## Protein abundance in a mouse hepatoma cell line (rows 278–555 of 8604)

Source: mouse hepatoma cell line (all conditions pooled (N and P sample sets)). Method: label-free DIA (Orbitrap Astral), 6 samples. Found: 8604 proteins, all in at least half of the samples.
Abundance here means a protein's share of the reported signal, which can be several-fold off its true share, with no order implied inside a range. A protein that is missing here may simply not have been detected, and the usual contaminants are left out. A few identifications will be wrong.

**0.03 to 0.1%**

| gene name | accession | name |
| --- | --- | --- |
| Abracl | Q4KML4 | Costars family protein ABRACL |
| Acat1 | Q8QZT1 | Acetyl-CoA acetyltransferase, mitochondrial |
| Acot13 | Q9CQR4 | Acyl-coenzyme A thioesterase 13 |
| Acsl1 | P41216 | Long-chain-fatty-acid--CoA ligase 1 |
| Actn1 | Q7TPR4 | Alpha-actinin-1 |
| Actr3 | Q99JY9 | Actin-related protein 3 |
| Adss2 | P46664 | Adenylosuccinate synthetase isozyme 2 |
| Agps | Q8C0I1 | Alkyldihydroxyacetonephosphate synthase, peroxisomal |
| Ahcy | P50247 | Adenosylhomocysteinase |
| Ak3 | Q9WTP7 | GTP:AMP phosphotransferase AK3, mitochondrial |
| Alyref | O08583 | THO complex subunit 4 |
| Anxa1 | P10107 | Annexin A1 |
| Anxa6 | P14824 | Annexin A6 |
| Ap2b1 | Q9DBG3 | AP-2 complex subunit beta |
| Ap2m1 | P84091 | AP-2 complex subunit mu |
| Api5 | O35841 | Apoptosis inhibitor 5 |
| Aprt | P08030 | Adenine phosphoribosyltransferase |
| Arcn1 | Q5XJY5 | Coatomer subunit delta |
| Arf2 | Q8BSL7 | ADP-ribosylation factor 2 |
| Arf4 | P61750 | ADP-ribosylation factor 4 |
| Arl8a | Q8VEH3 | ADP-ribosylation factor-like protein 8A |
| Arpc2 | Q9CVB6 | Actin-related protein 2/3 complex subunit 2 |
| Arpc3 | Q9JM76 | Actin-related protein 2/3 complex subunit 3 |
| Arpc4 | P59999 | Actin-related protein 2/3 complex subunit 4 |
| Arpc5 | Q9CPW4 | Actin-related protein 2/3 complex subunit 5 |
| Atg13 | Q91YI1 | Autophagy-related protein 13 |
| Atp1b1 | P14094 | Sodium/potassium-transporting ATPase subunit beta-1 |
| Atp5mk | Q78IK2 | ATP synthase F(0) complex subunit k, mitochondrial |
| Atp6v0d1 | P51863 | V-type proton ATPase subunit d 1 |
| Bax | Q07813 | Apoptosis regulator BAX |
| Bcap31 | Q61335 | B-cell receptor-associated protein 31 |
| Bsg | P18572 | Basigin |
| Bst1 | Q64277 | ADP-ribosyl cyclase/cyclic ADP-ribose hydrolase 2 |
| Cald1 | Q8VCQ8 | Caldesmon 1 |
| Calm3 | P0DP28 | Calmodulin-3 |
| Cap1 | P40124 | Adenylyl cyclase-associated protein 1 |
| Capns1 | O88456 | Calpain small subunit 1 |
| Cavin1 | O54724 | Caveolae-associated protein 1 |
| Cbx3 | P23198 | Chromobox protein homolog 3 |
| Cct6a | P80317 | T-complex protein 1 subunit zeta |
| Cct7 | P80313 | T-complex protein 1 subunit eta |
| Cct8 | P42932 | T-complex protein 1 subunit theta |
| Cd44 | P15379 | CD44 antigen |
| Cdc42 | P60766 | Cell division control protein 42 homolog |
| Chchd3 | Q9CRB9 | MICOS complex subunit Mic19 |
| Chchd4 | Q8VEA4 | Mitochondrial intermembrane space import and assembly protein 40 |
| Cisd1 | Q91WS0 | CDGSH iron-sulfur domain-containing protein 1 |
| Cisd2 | Q9CQB5 | CDGSH iron-sulfur domain-containing protein 2 |
| Ckap4 | Q8BMK4 | Cytoskeleton-associated protein 4 |
| Cldn3 | Q9Z0G9 | Claudin-3 |
| Clic1 | Q9Z1Q5 | Chloride intracellular channel protein 1 |
| Cltc | Q68FD5 | Clathrin heavy chain 1 |
| Cnn3 | Q9DAW9 | Calponin-3 |
| Cox6b1 | P56391 | Cytochrome c oxidase subunit 6B1 |
| Cox6c | Q9CPQ1 | Cytochrome c oxidase subunit 6C |
| Cox7a2 | P48771 | Cytochrome c oxidase subunit 7A2, mitochondrial |
| Ctsb | P10605 | Cathepsin B |
| Ctsz | Q9WUU7 | Cathepsin Z |
| Cyb5b | Q9CQX2 | Cytochrome b5 type B |
| Dars1 | Q922B2 | Aspartate--tRNA ligase, cytoplasmic |
| Ddost | O54734 | Dolichyl-diphosphooligosaccharide--protein glycosyltransferase 48 kDa subunit |
| Ddx39a | Q8VDW0 | ATP-dependent RNA helicase DDX39A |
| Decr1 | Q9CQ62 | 2,4-dienoyl-CoA reductase [(3E)-enoyl-CoA-producing], mitochondrial |
| Dek | Q7TNV0 | Protein DEK |
| Dlg1 | Q811D0 | Disks large homolog 1 |
| Ecm1 | Q61508 | Extracellular matrix protein 1 |
| Eef1b | O70251 | Elongation factor 1-beta |
| Eftud2 | O08810 | 116 kDa U5 small nuclear ribonucleoprotein component |
| Eif3g | Q9Z1D1 | Eukaryotic translation initiation factor 3 subunit G |
| Eif3h | Q91WK2 | Eukaryotic translation initiation factor 3 subunit H |
| Eif4h | Q9WUK2 | Eukaryotic translation initiation factor 4H |
| Eif5a | P63242 | Eukaryotic translation initiation factor 5A-1 |
| Eif5b | Q05D44 | Eukaryotic translation initiation factor 5B |
| Entpd2 | O55026 | Ectonucleoside triphosphate diphosphohydrolase 2 |
| Epb41l2 | O70318 | Band 4.1-like protein 2 |
| Erlin2 | Q8BFZ9 | Erlin-2 |
| Erp29 | P57759 | Endoplasmic reticulum resident protein 29 |
| Erp44 | Q9D1Q6 | Endoplasmic reticulum resident protein 44 |
| Ezr | P26040 | Ezrin |
| F11r | O88792 | Junctional adhesion molecule A |
| Fam3c | Q91VU0 | Protein FAM3C |
| Fkbp2 | P45878 | Peptidyl-prolyl cis-trans isomerase FKBP2 |
| Fkbp4 | P30416 | Peptidyl-prolyl cis-trans isomerase FKBP4 |
| Flnb | Q80X90 | Filamin-B |
| Flnc | Q8VHX6 | Filamin-C |
| Fubp1 | Q91WJ8 | Far upstream element-binding protein 1 |
| Fxn | O35943 | Frataxin, mitochondrial |
| G3bp1 | P97855 | Ras GTPase-activating protein-binding protein 1 |
| G6pdx | Q00612 | Glucose-6-phosphate 1-dehydrogenase X |
| Ganab | Q8BHN3 | Neutral alpha-glucosidase AB |
| Gar1 | Q9CY66 | H/ACA ribonucleoprotein complex subunit 1 |
| Gars1 | Q9CZD3 | Glycine--tRNA ligase |
| Ghitm | Q91VC9 | Growth hormone-inducible transmembrane protein |
| Glg1 | Q61543 | Golgi apparatus protein 1 |
| Glrx3 | Q9CQM9 | Glutaredoxin-3 |
| Gnaq | P21279 | Guanine nucleotide-binding protein G(q) subunit alpha |
| Gnas | P63094 | Guanine nucleotide-binding protein G(s) subunit alpha isoforms short |
| Gprc5a | Q8BHL4 | Retinoic acid-induced protein 3 |
| Grpel1 | Q99LP6 | GrpE protein homolog 1, mitochondrial |
| Gstp1 | P19157 | Glutathione S-transferase P 1 |
| H2-D1 | P01899 | H-2 class I histocompatibility antigen, D-B alpha chain |
| Hadhb | Q99JY0 | Trifunctional enzyme subunit beta, mitochondrial |
| Hdac1 | O09106 | Histone deacetylase 1 |
| Hibadh | Q99L13 | 3-hydroxyisobutyrate dehydrogenase, mitochondrial |
| Hk1 | P17710 | Hexokinase-1 |
| Hmgb2 | P30681 | High mobility group protein B2 |
| Hnrnpdl | Q9Z130 | Heterogeneous nuclear ribonucleoprotein D-like |
| Hnrnph2 | P70333 | Heterogeneous nuclear ribonucleoprotein H2 |
| Hsd17b4 | P51660 | Peroxisomal multifunctional enzyme type 2 |
| Hspa4 | Q61316 | Heat shock 70 kDa protein 4 |
| Hspg2 | Q05793 | Basement membrane-specific heparan sulfate proteoglycan core protein |
| Htra2 | Q9JIY5 | Serine protease HTRA2, mitochondrial |
| Iars1 | Q8BU30 | Isoleucine--tRNA ligase, cytoplasmic |
| Iars2 | Q8BIJ6 | Isoleucine--tRNA ligase, mitochondrial |
| Idh1 | O88844 | Isocitrate dehydrogenase [NADP] cytoplasmic |
| Idh3b | Q91VA7 | Isocitrate dehydrogenase |
| Ilf2 | Q9CXY6 | Interleukin enhancer-binding factor 2 |
| Ilf3 | Q9Z1X4 | Interleukin enhancer-binding factor 3 |
| Immt | Q8CAQ8 | MICOS complex subunit Mic60 |
| Itgb1 | P09055 | Integrin beta-1 |
| Kars1 | Q99MN1 | Lysine--tRNA ligase |
| Kdm1a | Q6ZQ88 | Lysine-specific histone demethylase 1A |
| Khdrbs1 | Q60749 | KH domain-containing, RNA-binding, signal transduction-associated protein 1 |
| Kpnb1 | P70168 | Importin subunit beta-1 |
| Lamp2 | P17047 | Lysosome-associated membrane glycoprotein 2 |
| Larp4 | Q8BWW4 | La-related protein 4 |
| Lgals3 | P16110 | Galectin-3 |
| Lgals9 | O08573 | Galectin-9 |
| Lnpep | Q8C129 | Leucyl-cystinyl aminopeptidase |
| Lonp1 | Q8CGK3 | Lon protease homolog, mitochondrial |
| Lrp1 | Q91ZX7 | Prolow-density lipoprotein receptor-related protein 1 |
| Lrpprc | Q6PB66 | Leucine-rich PPR motif-containing protein, mitochondrial |
| Lsm3 | P62311 | U6 snRNA-associated Sm-like protein LSm3 |
| Maoa | Q64133 | Amine oxidase [flavin-containing] A |
| Matr3 | Q8K310 | Matrin-3 |
| Me1 | P06801 | NADP-dependent malic enzyme |
| Mlec | Q6ZQI3 | Malectin |
| Mrps6 | P58064 | Small ribosomal subunit protein bS6m |
| Mrtfb | P59759 | Myocardin-related transcription factor B |
| Msn | P26041 | Moesin |
| Mtatp8 | P03930 | ATP synthase F(0) complex subunit 8 |
| Mthfd1l | Q3V3R1 | Monofunctional C1-tetrahydrofolate synthase, mitochondrial |
| Myef2 | Q8C854 | Myelin expression factor 2 |
| Naxe | Q8K4Z3 | NAD(P)H-hydrate epimerase |
| Ndufs1 | Q91VD9 | NADH-ubiquinone oxidoreductase 75 kDa subunit, mitochondrial |
| Ndufv2 | Q9D6J6 | NADH dehydrogenase [ubiquinone] flavoprotein 2, mitochondrial |
| Nherf1 | P70441 | Na(+)/H(+) exchange regulatory cofactor NHE-RF1 |
| Nolc1 | E9Q5C9 | Nucleolar and coiled-body phosphoprotein 1 |
| Nono | Q99K48 | Non-POU domain-containing octamer-binding protein |
| Nop56 | Q9D6Z1 | Nucleolar protein 56 |
| Nop58 | Q6DFW4 | Nucleolar protein 58 |
| Npm1 | Q61937 | Nucleophosmin |
| Nsfl1c | Q9CZ44 | NSFL1 cofactor p47 |
| Numa1 | E9Q7G0 | Nuclear mitotic apparatus protein 1 |
| Nup205 | A0A0J9YUD5 | Nucleoporin 205 |
| Oat | P29758 | Ornithine aminotransferase, mitochondrial |
| P4ha1 | Q60715 | Prolyl 4-hydroxylase subunit alpha-1 |
| Pdlim1 | O70400 | PDZ and LIM domain protein 1 |
| Pgrmc1 | O55022 | Membrane-associated progesterone receptor component 1 |
| Pgrmc2 | Q80UU9 | Membrane-associated progesterone receptor component 2 |
| Pnn | O35691 | Pinin |
| Ppid | Q9CR16 | Peptidyl-prolyl cis-trans isomerase D |
| Ppp1ca | P62137 | Serine/threonine-protein phosphatase PP1-alpha catalytic subunit |
| Prdx2 | Q61171 | Peroxiredoxin-2 |
| Prdx4 | O08807 | Peroxiredoxin-4 |
| Prdx5 | P99029 | Peroxiredoxin-5, mitochondrial |
| Prpf40a | Q9R1C7 | Pre-mRNA-processing factor 40 homolog A |
| Prpf6 | Q91YR7 | Pre-mRNA-processing factor 6 |
| Prune2 | Q52KR3 | Protein prune homolog 2 |
| Psma5 | Q9Z2U1 | Proteasome subunit alpha type-5 |
| Psma7 | Q9Z2U0 | Proteasome subunit alpha type-7 |
| Psmb1 | O09061 | Proteasome subunit beta type-1 |
| Psmb2 | Q9R1P3 | Proteasome subunit beta type-2 |
| Psmc2 | P46471 | 26S proteasome regulatory subunit 7 |
| Psmc3 | O88685 | 26S proteasome regulatory subunit 6A |
| Psmc4 | P54775 | 26S proteasome regulatory subunit 6B |
| Psmc5 | P62196 | 26S proteasome regulatory subunit 8 |
| Psmc6 | P62334 | 26S proteasome regulatory subunit 10B |
| Psmd1 | Q3TXS7 | 26S proteasome non-ATPase regulatory subunit 1 |
| Psmd14 | O35593 | 26S proteasome non-ATPase regulatory subunit 14 |
| Ptbp1 | P17225 | Polypyrimidine tract-binding protein 1 |
| Pura | P42669 | Transcriptional activator protein Pur-alpha |
| Pycr2 | Q922Q4 | Pyrroline-5-carboxylate reductase 2 |
| Rab2a | P53994 | Ras-related protein Rab-2A |
| Ranbp2 | Q9ERU9 | E3 SUMO-protein ligase RanBP2 |
| Rangap1 | P46061 | Ran GTPase-activating protein 1 |
| Rbbp4 | Q60972 | Histone-binding protein RBBP4 |
| Rbbp7 | Q60973 | Histone-binding protein RBBP7 |
| Rbm14 | Q8C2Q3 | RNA-binding protein 14 |
| Rnps1 | Q99M28 | RNA-binding protein with serine-rich domain 1 |
| Rpl10 | Q6ZWV3 | Large ribosomal subunit protein uL16 |
| Rpl11 | Q9CXW4 | Large ribosomal subunit protein uL5 |
| Rpl14-ps1 | Q569Z0 | Large ribosomal subunit protein eL14 |
| Rpl23a | P62751 | Large ribosomal subunit protein uL23 |
| Rpl27a | P14115 | Large ribosomal subunit protein uL15 |
| Rpl32 | P62911 | Large ribosomal subunit protein eL32 |
| Rpl35 | Q6ZWV7 | Large ribosomal subunit protein uL29 |
| Rpl9 | P51410 | Large ribosomal subunit protein uL6 |
| Rps13 | P62301 | Small ribosomal subunit protein uS15 |
| Rps15 | P62843 | Small ribosomal subunit protein uS19 |
| Rps15a | P62245 | Small ribosomal subunit protein uS8 |
| Rps16 | P14131 | Small ribosomal subunit protein uS9 |
| Rps2 | P25444 | Small ribosomal subunit protein uS5 |
| Rps20 | P60867 | Small ribosomal subunit protein uS10 |
| Rps27 | Q6ZWU9 | Small ribosomal subunit protein eS27 |
| Rps28 | P62858 | Small ribosomal subunit protein eS28 |
| Rps4x | P62702 | Small ribosomal subunit protein eS4 |
| Rps8 | P62242 | Small ribosomal subunit protein eS8 |
| Rrbp1 | Q99PL5 | Ribosome-binding protein 1 |
| Ruvbl1 | P60122 | RuvB-like 1 |
| S100a10 | P08207 | Protein S100-A10 |
| Safb2 | Q80YR5 | Scaffold attachment factor B2 |
| Scaf11 | E9PZM7 | SR-related CTD-associated factor 11 |
| Scpep1 | Q920A5 | Retinoid-inducible serine carboxypeptidase |
| Sdha | Q8K2B3 | Succinate dehydrogenase [ubiquinone] flavoprotein subunit, mitochondrial |
| Sdhb | Q9CQA3 | Succinate dehydrogenase [ubiquinone] iron-sulfur subunit, mitochondrial |
| Sec11a | Q9R0P6 | Signal peptidase complex catalytic subunit SEC11A |
| Serpinb6 | Q60854 | Serpin B6 |
| Sf3a1 | Q8K4Z5 | Splicing factor 3A subunit 1 |
| Sf3a3 | Q9D554 | Splicing factor 3A subunit 3 |
| Sf3b1 | Q99NB9 | Splicing factor 3B subunit 1 |
| Sf3b3 | Q921M3 | Splicing factor 3B subunit 3 |
| Sfxn3 | Q91V61 | Sideroflexin-3 |
| Slc16a1 | P53986 | Monocarboxylate transporter 1 |
| Slc1a5 | P51912 | Neutral amino acid transporter B(0) |
| Slc3a2 | P10852 | Amino acid transporter heavy chain SLC3A2 |
| Smarcc2 | Q6PDG5 | SWI/SNF complex subunit SMARCC2 |
| Snrnp200 | Q6P4T2 | U5 small nuclear ribonucleoprotein 200 kDa helicase |
| Snrpa1 | P57784 | U2 small nuclear ribonucleoprotein A' |
| Snrpc | Q62241 | U1 small nuclear ribonucleoprotein C |
| Snrpd3 | P62320 | Small nuclear ribonucleoprotein Sm D3 |
| Sntb2 | Q61235 | Beta-2-syntrophin |
| Snx3 | O70492 | Sorting nexin-3 |
| Sod2 | P09671 | Superoxide dismutase [Mn], mitochondrial |
| Srrm2 | Q8BTI8 | Serine/arginine repetitive matrix protein 2 |
| Srrt | Q99MR6 | Serrate RNA effector molecule homolog |
| Srsf11 | F6RDI8 | Serine and arginine-rich splicing factor 11 |
| St13 | Q99L47 | Hsc70-interacting protein |
| Stmn1 | P54227 | Stathmin |
| Stoml2 | Q99JB2 | Stomatin-like protein 2, mitochondrial |
| Stx7 | O70439 | Syntaxin-7 |
| Syncrip | Q7TMK9 | Heterogeneous nuclear ribonucleoprotein Q |
| Tardbp | Q921F2 | TAR DNA-binding protein 43 |
| Tax1bp3 | Q9DBG9 | Tax1-binding protein 3 |
| Tcp1 | P11983 | T-complex protein 1 subunit alpha |
| Timm50 | Q9D880 | Mitochondrial import inner membrane translocase subunit TIM50 |
| Timm8a1 | Q9WVA2 | Mitochondrial import inner membrane translocase subunit Tim8 A |
| Timm9 | Q9WV98 | Mitochondrial import inner membrane translocase subunit Tim9 |
| Tjp1 | P39447 | Tight junction protein 1 |
| Tkt | P40142 | Transketolase |
| Tm9sf4 | Q8BH24 | Transmembrane 9 superfamily member 4 |
| Tmed5 | Q9CXE7 | Transmembrane emp24 domain-containing protein 5 |
| Tmed9 | Q99KF1 | Transmembrane emp24 domain-containing protein 9 |
| Tomm40 | Q9QYA2 | Mitochondrial import receptor subunit TOM40 homolog |
| Top1 | Q04750 | DNA topoisomerase 1 |
| Top2b | Q64511 | DNA topoisomerase 2-beta |
| Tpd52l2 | Q9CYZ2 | Tumor protein D54 |
| Tpm3 | Q58E70 | Tpm3 protein |
| Tpr | F6ZDS4 | Nucleoprotein TPR |
| Tpt1 | P63028 | Translationally-controlled tumor protein |
| Trim28 | Q62318 | Transcription intermediary factor 1-beta |
| Tufm | Q8BFR5 | Elongation factor Tu, mitochondrial |
| Txn | P10639 | Thioredoxin |
| Txndc12 | Q9CQU0 | Thioredoxin domain-containing protein 12 |
| Uba1 | Q02053 | Ubiquitin-like modifier-activating enzyme 1 |
| Ube2i | P63280 | SUMO-conjugating enzyme UBC9 |
| Ube2n | P61089 | Ubiquitin-conjugating enzyme E2 N |
| Ubqln1 | Q8R317 | Ubiquilin-1 |
| Ubtf | P25976 | Nucleolar transcription factor 1 |
| Uchl5 | Q9WUP7 | Ubiquitin carboxyl-terminal hydrolase isozyme L5 |
| Ugdh | O70475 | UDP-glucose 6-dehydrogenase |
| Uggt1 | Q6P5E4 | UDP-glucose:glycoprotein glucosyltransferase 1 |
| Ugp2 | Q91ZJ5 | UTP--glucose-1-phosphate uridylyltransferase |
| Vdac3 | Q60931 | Non-selective voltage-gated ion channel VDAC3 |
| Wdr1 | O88342 | WD repeat-containing protein 1 |
| Yap1 | P46938 | Transcriptional coactivator YAP1 |
| Ywhah | P68510 | 14-3-3 protein eta |
| Ywhaq | P68254 | 14-3-3 protein theta |